# Full-length hnRNP R versus EGFP anti-HA pull-downs from human HEK293TN cells after Benzonase treatment

Human HEK293TN cells were transfected with HA-tagged full-length hnRNP R or HA-tagged EGFP. The cells were not irradiated and were lysed in the presence of Benzonase, a nuclease that degrades DNA and RNA, before purification on anti-HA beads. Benzonase is meant to remove associations that depend on nucleic acid bridges. It also releases chromatin-bound proteins into the lysate. The full-length isoform of hnRNP R carries an N-terminal acidic domain that the shorter splice isoform lacks.

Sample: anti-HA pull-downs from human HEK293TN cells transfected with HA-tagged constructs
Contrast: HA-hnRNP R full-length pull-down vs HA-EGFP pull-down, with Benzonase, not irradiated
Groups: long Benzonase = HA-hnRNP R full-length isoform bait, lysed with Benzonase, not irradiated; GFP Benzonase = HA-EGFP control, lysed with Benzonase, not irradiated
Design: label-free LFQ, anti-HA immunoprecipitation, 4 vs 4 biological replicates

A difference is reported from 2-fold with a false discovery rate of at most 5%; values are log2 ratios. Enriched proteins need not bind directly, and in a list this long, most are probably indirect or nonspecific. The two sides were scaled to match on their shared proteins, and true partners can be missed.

Of 787 proteins tested, 123 were enriched.

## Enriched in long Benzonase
Heterogeneous nuclear ribonucleoprotein Q (Hnrnpr); +7.3
RNA-binding protein Raly (Raly); +3.2
Serine/arginine-rich splicing factor 10 (Srsf10); +3.0
Large ribosomal subunit protein eL14 (Rpl14); +3.0
Large ribosomal subunit protein eL20 (Rpl18a); +2.8
Large ribosomal subunit protein uL10 (Rplp0); +2.6
Histone H2A.V (H2az2/H2az1); +2.6
Polyadenylate-binding protein (Pabpc4); +2.5
Large ribosomal subunit protein eL30 (Rpl30); +2.5
Heterogeneous nuclear ribonucleoprotein U-like protein 2 (Hnrnpul2); +2.5
H/ACA ribonucleoprotein complex subunit 1 (Gar1); +2.4
Histone H3.2 (H3c2); +2.3
Small ribosomal subunit protein uS15 (Rps13); +2.3
Heterogeneous nuclear ribonucleoproteins C1/C2 (Hnrnpc); +2.3
Large ribosomal subunit protein uL6 (Rpl9); +2.3
Heterogeneous nuclear ribonucleoprotein L (Hnrnpl); +2.1
Histone H4 (H4c1); +2.1
Protein polybromo-1 (Pbrm1); +2.1
ATP-dependent RNA helicase DHX30 (Dhx30); +2.1
Large ribosomal subunit protein uL4 (Rpl4); +2.1
Large ribosomal subunit protein eL8 (Rpl7a); +2.0
Large ribosomal subunit protein bL12m (Mrpl12); +2.0
Chromodomain-helicase-DNA-binding protein 4 (Chd4); +2.0
Transformer-2 protein homolog beta (Tra2b); +2.0
PH-interacting protein (Phip); +2.0
Small nuclear ribonucleoprotein Sm D1 (Snrpd1); +1.9
Small ribosomal subunit protein eS12 (Rps12); +1.8
Serine/arginine-rich splicing factor 9 (Srsf9); +1.8
Remodeling and spacing factor 1 (Rsf1); +1.8
Eukaryotic translation initiation factor 3 subunit B (Eif3b); +1.8
Serine/threonine-protein phosphatase PGAM5, mitochondrial (Pgam5); +1.8
Large ribosomal subunit protein uL13 (Rpl13a); +1.8
Pre-mRNA-splicing factor SPF27 (Bcas2); +1.8
Serine/arginine-rich splicing factor 7 (Srsf7); +1.8
Histone H2B type 3-B (H2bc26/H2bu2); +1.7
Bromodomain adjacent to zinc finger domain protein 1A (Baz1a); +1.7
Large ribosomal subunit protein uL3 (Rpl3); +1.7
Sentrin-specific protease 3 (Senp3); +1.7
Large ribosomal subunit protein eL33 (Rpl35a); +1.7
Large ribosomal subunit protein eL36 (Rpl36); +1.7
Large ribosomal subunit protein eL27 (Rpl27); +1.7
Large ribosomal subunit protein uL11 (Rpl12); +1.7
SPATS2-like protein (Spats2l); +1.6
Histone H2A type 2-A (Hist2h2aa1/H2ac20); +1.6
Core histone macro-H2A.1 (Macroh2a1); +1.6
Histone-binding protein RBBP4 (Rbbp4); +1.6
Importin-5 (Ipo5); +1.6
Nucleolar RNA helicase 2 (Ddx21); +1.6
Large ribosomal subunit protein uL16 (Rpl10/Rpl10l); +1.6
ATP-dependent RNA helicase A (Dhx9); +1.6
Large ribosomal subunit protein eL6 (Rpl6); +1.5
60S ribosome subunit biogenesis protein NIP7 homolog (Nip7); +1.5
Large ribosomal subunit protein uL15m (Mrpl15); +1.5
DNA damage-binding protein 1 (Ddb1); +1.5
RRP15-like protein (Rrp15); +1.5
Protein mago nashi homolog (Magoh/Magohb); +1.5
Heterogeneous nuclear ribonucleoprotein Q (Syncrip); +1.5
Pumilio homolog 3 (Pum3); +1.5
Heterogeneous nuclear ribonucleoprotein H (Hnrnph1); +1.5
ELAV-like protein 1 (Elavl1); +1.5
Large ribosomal subunit protein eL22 (Rpl22); +1.4
Large ribosomal subunit protein eL43 (Rpl37a); +1.4
Metastasis-associated protein MTA2 (Mta2); +1.4
Small ribosomal subunit protein uS4 (Rps9); +1.4
Nucleolar protein 56 (Nop56); +1.4
28S rRNA (cytosine-C(5))-methyltransferase (Nop2); +1.4
Small ribosomal subunit protein eS8 (Rps8); +1.4
Serine/arginine-rich splicing factor 6 (Srsf6); +1.4
Casein kinase II subunit alpha (Csnk2a1); +1.4
ATP-dependent RNA helicase DHX15 (Dhx15); +1.4
DNA-directed RNA polymerase II subunit RPB1 (Polr2a); +1.4
Small ribosomal subunit protein eS26 (Rps26); +1.3
UAP56-interacting factor (Fyttd1); +1.3
Small ribosomal subunit protein uS5 (Rps2); +1.3
Metastasis-associated protein MTA1 (Mta1); +1.3
Periodic tryptophan protein 1 homolog (Pwp1); +1.3
Interleukin enhancer-binding factor 2 (Ilf2); +1.3
Nucleophosmin (Npm1); +1.3
ATP-dependent RNA helicase DDX50 (Ddx50); +1.3
Histone H2B type 1-M (H2bc14/H2bc4/H2bc9); +1.3
Large ribosomal subunit protein eL34 (Rpl34); +1.3
Eukaryotic initiation factor 4A-III (Eif4a3); +1.3
Histone-binding protein RBBP7 (Rbbp7); +1.3
Serine/arginine-rich splicing factor 1 (Srsf1); +1.2
Large ribosomal subunit protein uL15 (Rpl27a); +1.2
Large ribosomal subunit protein eL15 (Rpl15); +1.2
Actin-like protein 6A (Actl6a); +1.2
Barrier-to-autointegration factor (Banf1); +1.2
Heterogeneous nuclear ribonucleoprotein D-like (Hnrnpdl); +1.2
Insulin-like growth factor 2 mRNA-binding protein 1 (Igf2bp1); +1.2
DNA topoisomerase 2-beta (Top2b); +1.2
Large ribosomal subunit protein eL28 (Rpl28); +1.2
Heterogeneous nuclear ribonucleoprotein A3 (Hnrnpa3); +1.1
Unconventional myosin-Va (Myo5a); +1.1
Heterogeneous nuclear ribonucleoproteins A2/B1 (Hnrnpa2b1); +1.1
Chromatin target of PRMT1 protein (Chtop); +1.1
Large ribosomal subunit protein eL32 (Rpl32); +1.1
Serine/arginine-rich splicing factor 3 (Srsf3); +1.1
Large ribosomal subunit protein P2 (Rplp2); +1.1
Heterogeneous nuclear ribonucleoprotein U (Hnrnpu); +1.1
Chromobox protein homolog 5 (Cbx5); +1.1
H/ACA ribonucleoprotein complex subunit 3 (Nop10); +1.1
DNA topoisomerase 2-alpha (Top2a); +1.1
Poly [ADP-ribose] polymerase (Parp1); +1.1
SWI/SNF-related matrix-associated actin-dependent regulator of chromatin subfamily A member 5 (Smarca5); +1.1
Large ribosomal subunit protein eL24 (Rpl24); +1.1
WD repeat-containing protein 5 (Wdr5); +1.0
Splicing factor 3B subunit 3 (Sf3b3); +1.0
Serine/arginine-rich splicing factor 5 (Srsf5); +1.0
Tyrosine-protein kinase BAZ1B (Baz1b); +1.0
Exosome RNA helicase MTR4 (Mtrex); +1.0

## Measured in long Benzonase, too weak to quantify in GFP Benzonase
Polyadenylate-binding protein 2 (Pabpn1); 4/4 replicates
Histone H2B type 1-F/J/L (H2bc7/H2bc3/H2bc12/…); 4/4 replicates
Eukaryotic translation initiation factor 6 (Eif6); 4/4 replicates
Large ribosomal subunit protein uL22m (Mrpl22); 4/4 replicates
Spermatid perinuclear RNA-binding protein (Strbp); 4/4 replicates
Large ribosomal subunit protein bL27m (Mrpl27); 4/4 replicates
Small ribosomal subunit protein mS25 (Mrps25); 4/4 replicates
p21-activated protein kinase-interacting protein 1 (Pak1ip1); 4/4 replicates
Probable ATP-dependent RNA helicase DDX20 (Ddx20); 4/4 replicates
Y-box-binding protein 3 (Ybx3); 4/4 replicates
Small ribosomal subunit protein uS9m (Mrps9); 4/4 replicates
Polycomb protein Suz12 (Suz12); 4/4 replicates

The co-purifying proteins fall into two main groups. One is RNA-binding proteins: cytoplasmic ribosomal proteins, hnRNPs (Raly, Hnrnpc, Hnrnpl, Hnrnpul2) and SR splicing factors. The other is chromatin: core histones and the chromatin regulators Chd4, Pbrm1, Rsf1, Cbx5 and Suz12, which fits the proposed role of hnRNP R at chromatin. Some mitochondrial ribosomal proteins may be nonspecific binders, and names are those of the mouse orthologues because identification used mouse sequences.